Title: A0A287UHP9, Uncharacterized protein, Hordeum vulgare

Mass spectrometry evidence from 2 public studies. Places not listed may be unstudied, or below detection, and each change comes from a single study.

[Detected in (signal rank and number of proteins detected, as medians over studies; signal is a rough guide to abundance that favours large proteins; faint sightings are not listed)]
root | #900 of 1900 (1 study)
shoot | #960 of 1800 (1 study)
root tip | #2100 of 3900 (1 study)